Title: Proteins of the rat nucleus accumbens in vehicle-treated females after cocaine self-administration [1-404 of 7274]

Female Sprague Dawley rats self-administered cocaine intravenously for 17 days, then spent 14 days in forced abstinence with daily intraperitoneal vehicle injections. This vehicle group is the control for rats given RVX-208 (apabetalone), a BET inhibitor that binds preferentially to the second bromodomain of BET epigenetic reader proteins. The nucleus accumbens, a ventral striatal hub of reward and drug seeking, was taken with a 2-mm punch 48 hours after a final cocaine-seeking test under extinction conditions.

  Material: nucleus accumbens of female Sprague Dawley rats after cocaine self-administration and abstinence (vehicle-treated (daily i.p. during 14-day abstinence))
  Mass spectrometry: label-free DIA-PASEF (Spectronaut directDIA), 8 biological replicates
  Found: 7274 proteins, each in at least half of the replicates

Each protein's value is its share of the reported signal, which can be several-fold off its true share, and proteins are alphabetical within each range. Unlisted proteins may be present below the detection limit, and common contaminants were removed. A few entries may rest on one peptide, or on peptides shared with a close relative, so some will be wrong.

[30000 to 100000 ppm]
Gene name	Accession	Protein name
Plp1	P60203	Myelin proteolipid protein

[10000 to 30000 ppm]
Gene	Accession	Name
Actb	P60711	Actin, cytoplasmic 1
Actg1	P63259	Actin, cytoplasmic 2
Mbp	A0A8L2QCF0	Myelin basic protein

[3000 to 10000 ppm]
Gene	Protein id	Description
Aldoa	P05065	Fructose-bisphosphate aldolase A
Atp1a2	P06686	Sodium/potassium-transporting ATPase subunit alpha-2
Atp1a3	P06687	Sodium/potassium-transporting ATPase subunit alpha-3
Atp5f1a	P15999	ATP synthase F(1) complex subunit alpha, mitochondrial
Atp5f1b	P10719	ATP synthase F(1) complex catalytic subunit beta, mitochondrial
Camk2a	P11275	Calcium/calmodulin-dependent protein kinase type II subunit alpha
Ckb	P07335	Creatine kinase B-type
Cnp	P13233	2',3'-cyclic-nucleotide 3'-phosphodiesterase
Dpysl2	A0A8I6ANE0	Dihydropyrimidinase-related protein 2
Eef1a1	P62630	Elongation factor 1-alpha 1
Gapdh	P04797	Glyceraldehyde-3-phosphate dehydrogenase
Gnb1	P54311	Guanine nucleotide-binding protein G(I)/G(S)/G(T) subunit beta-1
H2aj	A9UMV8	Histone H2A.J
H4c2	P62804	Histone H4
Hba1	P01946	Hemoglobin subunit alpha-1/2
Hbb	P02091	Hemoglobin subunit beta-1
Ldha	P04642	L-lactate dehydrogenase A chain
Ldhb	P42123	L-lactate dehydrogenase B chain
Mdh1	O88989	Malate dehydrogenase, cytoplasmic
Pkm	P11980	Pyruvate kinase PKM
Slc25a5	Q09073	ADP/ATP translocase 2
Tuba1a	P68370	Tubulin alpha-1A chain
Tubb2b	Q3KRE8	Tubulin beta-2B chain
Ywhag	P61983	14-3-3 protein gamma
Ywhaz	P63102	14-3-3 protein zeta/delta

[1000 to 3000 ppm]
Gene	Accession	Protein
Adap1	O88768	ArfGAP with dual PH domains 1
Alb	P02770	Albumin
Aldoc	P09117	Fructose-bisphosphate aldolase C
Ap1ar	A0A0G2K0K6	Adaptor-related protein complex 1 associated regulatory protein
Ap2m1	P84092	AP-2 complex subunit mu
Arf1	P84079	ADP-ribosylation factor 1
Atp1b1	P07340	Sodium/potassium-transporting ATPase subunit beta-1
Atp5f1c	P35435	ATP synthase F(1) complex subunit gamma, mitochondrial
Atp5f1d	P35434	ATP synthase F(1) complex subunit delta, mitochondrial
Atp6v1a	D4A133	H(+)-transporting two-sector ATPase
Basp1	A0A8I6A304	Brain abundant, membrane attached signal protein 1
Calm1/Calm2/Calm3	P0DP29	Calmodulin-1
Cfl1	P45592	Cofilin-1
Ckmt1	A0A0G2K0A9	Creatine kinase U-type, mitochondrial
Ckmt1	P25809	Creatine kinase U-type, mitochondrial
Cldn11	Q6IRG7	Claudin
Cltc	A0A8I6AGZ0	Clathrin heavy chain
Coro7	O35828	Coronin-7
Cox4i1	P10888	Cytochrome c oxidase subunit 4 isoform 1, mitochondrial
Cox6b1	A0A8I6A8X0	Cytochrome c oxidase subunit
Crmp1	Q62950	Dihydropyrimidinase-related protein 1
Cs	A0A8I6GES0	Citrate synthase
Cstf2	A0A8J8XR33	Cleavage stimulation factor subunit 2
Eef1a2	P62632	Elongation factor 1-alpha 2
Eno1	P04764	Alpha-enolase
Eno2	P07323	Gamma-enolase
ENSRNOG00000068034	Q00715	Histone H2B type 1
Fam168a	A0A8I5ZR57	Family with sequence similarity 168, member A
Fubp1	Q32PX7	Far upstream element-binding protein 1
Gap43	P07936	Neuromodulin
Gdi1	P50398	Rab GDP dissociation inhibitor alpha
Gdi2	P50399	Rab GDP dissociation inhibitor beta
Glud1	P10860	Glutamate dehydrogenase 1, mitochondrial
Glul	P09606	Glutamine synthetase
Gnao1	P59215	Guanine nucleotide-binding protein G(o) subunit alpha
Got1	P13221	Aspartate aminotransferase, cytoplasmic
Got2	P00507	Aspartate aminotransferase, mitochondrial
Gsg1	A0A8I6ADC1	Germ cell associated 1
Gstm1	P04905	Glutathione S-transferase Mu 1
H1-4	P15865	Histone H1.4
H3-3b	P84245	Histone H3.3
Hk1	A0A8I6AJ28	Hexokinase-1
Hpca	P84076	Neuron-specific calcium-binding protein hippocalcin
Hsp90ab1	P34058	Heat shock protein HSP 90-beta
Hspa8	P63018	Heat shock cognate 71 kDa protein
Hspd1	P63039	60 kDa heat shock protein, mitochondrial
Hspe1	P26772	10 kDa heat shock protein, mitochondrial
Idh3a	Q99NA5	Isocitrate dehydrogenase [NAD] subunit alpha, mitochondrial
Ina	P23565	Alpha-internexin
Marcks	P30009	Myristoylated alanine-rich C-kinase substrate
Mdh2	P04636	Malate dehydrogenase, mitochondrial
Mif	P30904	Macrophage migration inhibitory factor
Mog	Q63345	Myelin-oligodendrocyte glycoprotein
Mt-co2	P00406	Cytochrome c oxidase subunit 2
Ndufa4	A6IDY9	Ndufa4 protein
Nsf	Q9QUL6	Vesicle-fusing ATPase
Nup85	Q4QQS8	Nuclear pore complex protein Nup85
Park7	O88767	Parkinson disease protein 7 homolog
Pdhb	P49432	Pyruvate dehydrogenase E1 component subunit beta, mitochondrial
Pebp1	P31044	Phosphatidylethanolamine-binding protein 1
Pgk1	P16617	Phosphoglycerate kinase 1
Ppia	P10111	Peptidyl-prolyl cis-trans isomerase A
Ppp2r1a	Q5XI34	Protein phosphatase 2 scaffold subunit A alpha
Prdx2	A0A0G2JSH9	Peroxiredoxin-2
Prdx5	Q9R063	Peroxiredoxin-5, mitochondrial
Rps27a	P62982	Ubiquitin-ribosomal protein eS31 fusion protein
S100b	P04631	Protein S100-B
Slc1a2	P31596	Excitatory amino acid transporter 2
Slc25a4	Q6P9Y4	ADP/ATP translocase
Snap91	A0A0G2K0B6	Synaptosome associated protein 91
Snca	P37377	Alpha-synuclein
Sod1	P07632	Superoxide dismutase [Cu-Zn]
Sod2	P07895	Superoxide dismutase [Mn], mitochondrial
Stx1b	P61265	Syntaxin-1B
Stxbp1	P61765	Syntaxin-binding protein 1
Syn1	P09951	Synapsin-1
Syn2	G3V733	Synapsin II
Syt1	P21707	Synaptotagmin-1
Thy1	P01830	Thy-1 membrane glycoprotein
Tmpo	A0A8I6GF99	Thymopoietin
Tmprss13	A0A8I6AUK0	Transmembrane serine protease 13
Tpi1	P48500	Triosephosphate isomerase
Tuba4a	Q5XIF6	Tubulin alpha-4A chain
Tubb2a	P85108	Tubulin beta-2A chain
Tubb3	Q4QRB4	Tubulin beta-3 chain
Tubb4a	A6KQR9	Tubulin beta chain
Tubb4b	Q6P9T8	Tubulin beta-4B chain
Tubb5	P69897	Tubulin beta-5 chain
Tubb6	A6IXU7	Tubulin beta chain
Uchl1	Q00981	Ubiquitin carboxyl-terminal hydrolase isozyme L1
Uqcrc2	P32551	Cytochrome b-c1 complex subunit 2, mitochondrial
Vdac1	Q9Z2L0	Non-selective voltage-gated ion channel VDAC1
Vdac2	P81155	Non-selective voltage-gated ion channel VDAC2
Ywhab	P35213	14-3-3 protein beta/alpha
Ywhae	P62260	14-3-3 protein epsilon

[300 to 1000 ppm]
Gene name	Protein id	Protein
AABR07016623.1	D3ZEI0	Large ribosomal subunit protein eL28
Aacs	Q9JMI1	Acetoacetyl-CoA synthetase
Abat	P50554	4-aminobutyrate aminotransferase, mitochondrial
Aco2	Q9ER34	Aconitate hydratase, mitochondrial
Acta2	P62738	Actin, aortic smooth muscle
Actbl2	D3ZRN3	Actin, beta-like 2
Actr3	Q4V7C7	Actin-related protein 3
Add1	Q63028	Alpha-adducin
Ak1	P39069	Adenylate kinase isoenzyme 1
Akap5	F1LPP6	A-kinase anchoring protein 5
Akr1b1	P07943	Aldo-keto reductase family 1 member B1
Aldh5a1	A0A8I5ZLJ2	Succinate-semialdehyde dehydrogenase, mitochondrial
Amph	O08838	Amphiphysin
Ap1b1	A0A0G2K2V2	AP complex subunit beta
Ap2a2	P18484	AP-2 complex subunit alpha-2
Ap2b1	P62944	AP-2 complex subunit beta
Ap2s1	P62744	AP-2 complex subunit sigma
Apoe	P02650	Apolipoprotein E
Arhgdia	Q5XI73	Rho GDP-dissociation inhibitor 1
Atp1a1	P06685	Sodium/potassium-transporting ATPase subunit alpha-1
Atp1b2	P13638	Sodium/potassium-transporting ATPase subunit beta-2
Atp2a2	P11507	Sarcoplasmic/endoplasmic reticulum calcium ATPase 2
Atp2b1	A0A8L2QSH6	Calcium-transporting ATPase
Atp2b2	P11506	Plasma membrane calcium-transporting ATPase 2
Atp5f1e	P29418	ATP synthase F(1) complex subunit epsilon, mitochondrial
Atp5me	P29419	ATP synthase F(0) complex subunit e, mitochondrial
Atp5pb	P19511	ATP synthase peripheral stalk subunit b, mitochondrial
Atp5pd	P31399	ATP synthase peripheral stalk subunit d, mitochondrial
Atp5po	Q06647	ATP synthase peripheral stalk subunit OSCP, mitochondrial
Atp6v0a1	P25286	V-type proton ATPase 116 kDa subunit a 1
Atp6v0d1	A0A8I6AMP1	V-type proton ATPase subunit
Atp6v1b2	P62815	V-type proton ATPase subunit B, brain isoform
Atp6v1c1	Q5FVI6	V-type proton ATPase subunit C 1
Atp6v1e1	G3V7L8	V-type proton ATPase subunit E 1
Atp6v1h	A0A8I6ACJ2	V-type proton ATPase subunit H
Bcan	G3V8G4	Brevican core protein
Bin1	O08839	Myc box-dependent-interacting protein 1
Bsn	O88778	Protein bassoon
C1qbp	O35796	Complement component 1 Q subcomponent-binding protein, mitochondrial
Ca2	P27139	Carbonic anhydrase 2
Calr	P18418	Calreticulin
Camk2b	F1LUE2	calcium/calmodulin-dependent protein kinase
Camk2d	P15791	Calcium/calmodulin-dependent protein kinase type II subunit delta
Camkv	A0A0G2K1R5	CaM kinase-like vesicle-associated protein
Cand1	P97536	Cullin-associated NEDD8-dissociated protein 1
Canx	P35565	Calnexin
Cap1	Q08163	Adenylyl cyclase-associated protein 1
Cap2	P52481	Adenylyl cyclase-associated protein 2
Cbr1l1	A0A0G2JSV2	Carbonyl reductase (NADPH)
Cck	P01355	Cholecystokinin
Cct5	Q68FQ0	T-complex protein 1 subunit epsilon
Cd47	A0A0G2JTH4	Leukocyte surface antigen CD47
Cdc42	Q8CFN2	Cell division control protein 42 homolog
Cdc42bpb	Q7TT49	Serine/threonine-protein kinase MRCK beta
Cep170	D3ZET9	Centrosomal protein 170
Chl1	A0A8I5Y8T8	Cell adhesion molecule L1-like
Clec20a	A0A8I6A2H2	C-type lectin domain containing 20A
Clta	A0A0G2JYW3	Clathrin light chain
Cltb	P08082	Clathrin light chain B
Cnrip1	Q5M7A7	CB1 cannabinoid receptor-interacting protein 1
Cntn1	Q63198	Contactin-1
Coro1a	Q91ZN1	Coronin-1A
Cox5b	P12075	Cytochrome c oxidase subunit 5B, mitochondrial
Cox6c2	P11951	Cytochrome c oxidase subunit 6C-2
Crym	Q9QYU4	Ketimine reductase mu-crystallin
Cyb5r3	P20070	NADH-cytochrome b5 reductase 3
Cyc1	D3ZFQ8	Cytochrome c-1
Cycs	P62898	Cytochrome c, somatic
Dlat	P08461	Dihydrolipoyllysine-residue acetyltransferase component of pyruvate dehydrogenase complex, mitochondrial
Dlst	G3V6P2	Dihydrolipoyllysine-residue succinyltransferase component of 2-oxoglutarate dehydrogenase complex, mitochondrial
Dnm1	P21575	Dynamin-1
Dnm2	P39052	Dynamin-2
Dpysl5	Q9JHU0	Dihydropyrimidinase-related protein 5
Dst	A0A8I5ZQD4	Dystonin
Eef1g	Q68FR6	Elongation factor 1-gamma
ENSRNOG00000065234	A0A8I6B4A1	glyceraldehyde-3-phosphate dehydrogenase (phosphorylating)
ENSRNOG00000069813	A0A8I6A9K0	Guanine nucleotide-binding protein G(I)/G(S)/G(T) subunit beta-1
Epb41l1	A0A0G2K0F3	Erythrocyte membrane protein band 4.1-like 1
Ezr	P31977	Ezrin
Fam162a	Q4QQV3	Protein FAM162A
Fbxo30	Q5XI67	F-box only protein 30
Fh	P14408	Fumarate hydratase, mitochondrial
Fkbp1a	Q62658	Peptidyl-prolyl cis-trans isomerase FKBP1A
Fkbp4	Q9QVC8	Peptidyl-prolyl cis-trans isomerase FKBP4
Folh1	P70627	Glutamate carboxypeptidase 2
Fscn1	A0A8I6AK10	Fascin
Gad2	Q05683	Glutamate decarboxylase 2
Gda	Q9WTT6	Guanine deaminase
Gfap	P47819	Glial fibrillary acidic protein
Glcci1	A0A8I6ACU6	Glucocorticoid induced 1
Glg1	G3V8G5	Golgi apparatus protein 1
Glo1	Q6P7Q4	Lactoylglutathione lyase
Gm56451	A0A8I6GKJ7	Predicted gene, 56451
Gnai1	P10824	Guanine nucleotide-binding protein G(i) subunit alpha-1
Gnai2	P04897	Guanine nucleotide-binding protein G(i) subunit alpha-2
Gng7	P43425	Guanine nucleotide-binding protein G(I)/G(S)/G(O) subunit gamma-7
Gpi	Q6P6V0	Glucose-6-phosphate isomerase
Gpm6a	Q812E9	Neuronal membrane glycoprotein M6-a
Gpm6b	A0A0G2JZB8	Glycoprotein m6b
Gstm2	P08010	Glutathione S-transferase Mu 2
Hnrnpa2b1	A7VJC2	Heterogeneous nuclear ribonucleoproteins A2/B1
Hnrnpa3	Q6URK4	Heterogeneous nuclear ribonucleoprotein A3
Hnrnpd	Q9JJ54	Heterogeneous nuclear ribonucleoprotein D0
Hnrnpdl	A0A0G2KAZ7	Heterogeneous nuclear ribonucleoprotein D-like
Hnrnpk	P61980	Heterogeneous nuclear ribonucleoprotein K
Hpcal4	P35332	Hippocalcin-like protein 4
Hprt1	P27605	Hypoxanthine-guanine phosphoribosyltransferase
Hsp90aa1	P82995	Heat shock protein HSP 90-alpha
Hspa12a	D3ZC55	Heat shock protein family A (Hsp70) member 12A
Idh3B	Q68FX0	Isocitrate dehydrogenase [NAD] subunit beta, mitochondrial
Idh3g	P41565	Isocitrate dehydrogenase [NAD] subunit gamma 1, mitochondrial
Igbp1	O08836	Immunoglobulin-binding protein 1
Igsf8	A0A8I6ANQ3	Immunoglobulin superfamily, member 8
Impact	Q5GFD9	Protein IMPACT
Lancl1	Q9QX69	Glutathione S-transferase LANCL1
Lgi3	D3ZN61	Leucine-rich repeat LGI family, member 3
Lonp1	Q924S5	Lon protease homolog, mitochondrial
Lrpprc	Q5SGE0	Leucine-rich PPR motif-containing protein, mitochondrial
Lrrc7	P70587	Leucine-rich repeat-containing protein 7
Lsamp	Q62813	Limbic system-associated membrane protein
Mal2	Q7TPB7	MAL2A
Map1a	P34926	Microtubule-associated protein 1A
Map1lc3b	Q62625	Microtubule-associated protein 1 light chain 3 beta
Map2	A0A8I6GHK9	Microtubule-associated protein
Map6	Q63560	Microtubule-associated protein 6
Mapre3	Q5XIT1	Microtubule-associated protein RP/EB family member 3
Mapt	A0A8I5ZN17	Microtubule-associated protein
Me3	A0A8I6AK15	Malic enzyme
Mgst3	D4ADS4	Microsomal glutathione S-transferase 3
Mt-atp8	P11608	ATP synthase F(0) complex subunit 8
Napb	P85969	Beta-soluble NSF attachment protein
Nat10	D4AEB4	RNA cytidine acetyltransferase
Ncam1	P13596	Neural cell adhesion molecule 1
Ncdn	O35095	Neurochondrin
Nckipsd	D3ZWX4	NCK interacting protein with SH3 domain
Ncl	P13383	Nucleolin
Ndrg2	Q8VBU2	Protein NDRG2
Ndufa5	Q63362	NADH dehydrogenase [ubiquinone] 1 alpha subcomplex subunit 5
Ndufa6	D4A3V2	NADH dehydrogenase [ubiquinone] 1 alpha subcomplex subunit 6
Ndufa8	A0A0G2JVL6	NADH dehydrogenase [ubiquinone] 1 alpha subcomplex subunit 8
Ndufb10	D4A0T0	NADH dehydrogenase [ubiquinone] 1 beta subcomplex subunit 10
Ndufb9	B2RYW3	NADH dehydrogenase [ubiquinone] 1 beta subcomplex subunit 9
Ndufs1	Q66HF1	NADH-ubiquinone oxidoreductase 75 kDa subunit, mitochondrial
Ndufs2	Q641Y2	NADH dehydrogenase [ubiquinone] iron-sulfur protein 2, mitochondrial
Ndufs5	B5DEL8	NADH dehydrogenase [ubiquinone] iron-sulfur protein 5
Ndufv1	Q5XIH3	NADH dehydrogenase [ubiquinone] flavoprotein 1, mitochondrial
Ndufv2	P19234	NADH dehydrogenase [ubiquinone] flavoprotein 2, mitochondrial
Nefl	P19527	Neurofilament light polypeptide
Nefm	P12839	Neurofilament medium polypeptide
Nlgn3	Q62889	Neuroligin-3
Nme2	P19804	Nucleoside diphosphate kinase B
Ntm	A0A8I6AE09	Neurotrimin
Nutm1	D3ZMR4	NUT midline carcinoma, family member 1
Ocrl	D3ZGS3	Inositol polyphosphate 5-phosphatase OCRL
Ogdh	A0A8L2R156	2-oxoglutarate dehydrogenase complex component E1
Omg	F7EYB9	Oligodendrocyte-myelin glycoprotein
Otub1	B2RYG6	Ubiquitin thioesterase OTUB1
P56571	P56571	ES1 protein homolog, mitochondrial
Pacsin1	Q9Z0W5	Protein kinase C and casein kinase substrate in neurons protein 1
Pafah1b2	O35264	Platelet-activating factor acetylhydrolase IB subunit alpha2
Palm	Q920Q0	Paralemmin-1
Pde1b	Q01066	Dual specificity calcium/calmodulin-dependent 3',5'-cyclic nucleotide phosphodiesterase 1B
Pdha1	A0A0G2JW90	Pyruvate dehydrogenase E1 component subunit alpha
Pdia3	P11598	Protein disulfide-isomerase A3
Pea15	Q5U318	Astrocytic phosphoprotein PEA-15
Pfkm	A0A0G2KBC7	ATP-dependent 6-phosphofructokinase
Pfkp	P47860	ATP-dependent 6-phosphofructokinase, platelet type
Pfn1	P62963	Profilin-1
Pgam1	P25113	Phosphoglycerate mutase 1
Phb1	P67779	Prohibitin 1
Phb2	Q5XIH7	Prohibitin-2
Phf24	A0A8I6GMB9	PHD finger protein 24
Phgdh	O08651	D-3-phosphoglycerate dehydrogenase
Pitpna	P16446	Phosphatidylinositol transfer protein alpha isoform
Plxnb2	A0A0G2K2Y9	Plexin B2
Pmpcb	Q03346	Mitochondrial-processing peptidase subunit beta
Ppfia1	A0A1B0GWS0	PTPRF interacting protein alpha 1
Ppp1cb	P62142	Serine/threonine-protein phosphatase PP1-beta catalytic subunit
Ppp1r1b	Q6J4I0	Protein phosphatase 1 regulatory subunit 1B
Ppp2ca	P63331	Serine/threonine-protein phosphatase 2A catalytic subunit alpha isoform
Ppp2r1b	Q4QQT4	Serine/threonine-protein phosphatase 2A 65 kDa regulatory subunit A beta isoform
Ppp3ca	P63329	Protein phosphatase 3 catalytic subunit alpha
Ppp3cb	P20651	Serine/threonine-protein phosphatase 2B catalytic subunit beta isoform
Ppp3r1	P63100	Calcineurin subunit B type 1
Prdx1	Q63716	Peroxiredoxin-1
Prdx3	A0A8I5ZMG4	Thioredoxin-dependent peroxide reductase, mitochondrial
Prdx6	O35244	Peroxiredoxin-6
Prkacb	P68182	cAMP-dependent protein kinase catalytic subunit beta
Prkar2b	P12369	cAMP-dependent protein kinase type II-beta regulatory subunit
Prkcb	A0A8I5ZQS9	Protein kinase C
Prkcz	P09217	Protein kinase C zeta type
Ptges3	P83868	Prostaglandin E synthase 3
Ptprd	A0A8I6A1V1	protein-tyrosine-phosphatase
Ptprz1	Q62656	Receptor-type tyrosine-protein phosphatase zeta
Pura	A0A8I5YBE8	Purine rich element binding protein A
Purg	D3ZYS1	Purine-rich element binding protein G
Rab10	Q5RKJ9	Ras-related protein Rab-10
Rab11a	P62494	Ras-related protein Rab-11A
Rab1A	Q6NYB7	Ras-related protein Rab-1A
Rab2a	A0A8I6A522	Ras-related protein Rab-2A
Rab3a	P63012	Ras-related protein Rab-3A
Rab3c	P62824	Ras-related protein Rab-3C
Rab3d	Q63942	GTP-binding protein Rab-3D
Rac1	Q6RUV5	Ras-related C3 botulinum toxin substrate 1
Ran	P62828	GTP-binding nuclear protein Ran
Rap1a	P62836	Ras-related protein Rap-1A
Rcor1	M0R3J8	REST corepressor 1
Rhoc	B2RYP0	Rho-related GTP-binding protein RhoC
Rims1	A0A0G2JT77	Regulating synaptic membrane exocytosis 1
Rnf114	Q6J2U6	E3 ubiquitin-protein ligase RNF114
Rnpep	O09175	Aminopeptidase B
Rpl23a	P62752	Large ribosomal subunit protein uL23
Rtn1	Q64548	Reticulon-1
Rtn3	Q6RJR6	Reticulon-3
Sbds	Q5RK30	Ribosome maturation protein SBDS
Sdha	Q920L2	Succinate dehydrogenase [ubiquinone] flavoprotein subunit, mitochondrial
Sdhb	P21913	Succinate dehydrogenase [ubiquinone] iron-sulfur subunit, mitochondrial
Septin3	Q9WU34	Neuronal-specific septin-3
Septin5	D3ZDH8	Septin
Septin6	A0A0U1RRT8	Septin
Septin7	A2VCW8	Septin
Septin8	A0A0G2K7G7	Septin
Sh3bgrl3	B2RZ27	SH3 domain-binding glutamic acid-rich-like protein 3
Sh3gl2	O35179	Endophilin-A1
Sirpa	P97710	Tyrosine-protein phosphatase non-receptor type substrate 1
Sirt2	A0A8L2UN46	NAD-dependent protein deacetylase
Slc1a3	P24942	Excitatory amino acid transporter 1
Slc22a1	Q63089	Solute carrier family 22 member 1
Slc25a11	G3V6H5	Mitochondrial 2-oxoglutarate/malate carrier protein
Slc25a12	F1LX07	Electrogenic aspartate/glutamate antiporter SLC25A12, mitochondrial
Slc25a22	A0A0G2K5L2	Mitochondrial glutamate carrier 1
Slc3a2	Q794F9	Amino acid transporter heavy chain SLC3A2
Slc4a5	Q6RI88	Electrogenic sodium bicarbonate cotransporter 4
Slc5a7	Q9JMD7	High affinity choline transporter 1
Slc8a2	P48768	Sodium/calcium exchanger 2
Smpd3	D4A8L3	sphingomyelin phosphodiesterase
Snap25	P60881	Synaptosomal-associated protein 25
Sncb	Q63754	Beta-synuclein
Snx27	G3V8U4	Sorting nexin 27
Sptan1	P16086	Spectrin alpha chain, non-erythrocytic 1
Sptb	A0A8I6AWM3	Spectrin beta chain
Sptbn1	G3V6S0	Spectrin beta chain
Sptbn2	Q9QWN8	Spectrin beta chain, non-erythrocytic 2
Stmn1	P13668	Stathmin
Stx1a	P32851	Syntaxin-1A
Sucla2	F1LM47	Succinate--CoA ligase
Sv2a	Q02563	Synaptic vesicle glycoprotein 2A
Syne1	A0A8I5ZJB9	Spectrin repeat containing nuclear envelope protein 1
Syngr1	Q62876	Synaptogyrin-1
Syp	P07825	Synaptophysin
Tagln3	P37805	Transgelin-3
Taldo1	Q9EQS0	Transaldolase
Tceal5	M0RDJ7	Transcription elongation factor A like 5
Tf	P12346	Serotransferrin
Tkt	P50137	Transketolase
Tmcc3	A0A0G2K8Y7	Transmembrane and coiled-coil domain family 3
Tmed4	G3V6N2	Transmembrane p24 trafficking protein 4
Tmem30a	A0A0G2JXG3	Cell cycle control protein
Tnr	F1LQ63	Tenascin R
Tomm70	Q75Q39	Mitochondrial import receptor subunit TOM70
Tpm1	Q6AZ25	Tropomyosin alpha-1 chain
Tpm3	Q63610	Tropomyosin alpha-3 chain
Tppp	D3ZQL7	Tubulin polymerization-promoting protein
Tubb1	M0R8B6	Tubulin beta chain
Uba1	Q5U300	Ubiquitin-like modifier-activating enzyme 1
Ube2n	Q9EQX9	Ubiquitin-conjugating enzyme E2 N
Ube2v2	Q7M767	Ubiquitin-conjugating enzyme E2 variant 2
Uqcrb	B2RYS2	Cytochrome b-c1 complex subunit 7
Uqcrc1	Q68FY0	Cytochrome b-c1 complex subunit 1, mitochondrial
Uqcrfs1	P20788	Cytochrome b-c1 complex subunit Rieske, mitochondrial
Vamp2	P63045	Vesicle-associated membrane protein 2
Vapa	Q9Z270	Vesicle-associated membrane protein-associated protein A
Vat1l	M0R3N4	Vesicle amine transport 1-like
Vcp	P46462	Transitional endoplasmic reticulum ATPase
Vdac3	Q9R1Z0	Non-selective voltage-gated ion channel VDAC3
Vsnl1	P62762	Visinin-like protein 1
Wdr1	Q5RKI0	WD repeat-containing protein 1
Xpo7	A0A0G2JWA3	Exportin 7
Ywhah	P68511	14-3-3 protein eta
Ywhaq	P68255	14-3-3 protein theta

Myelin proteolipid protein and myelin basic protein lead the list, a sign that the punches include myelinated fibre tracts near the accumbens. Neuronal and astrocytic markers such as CaMKII alpha, the alpha-3 and alpha-2 sodium pump subunits, creatine kinase B and glycolytic enzymes follow. Haemoglobin chains rank high because brain tissue keeps some blood.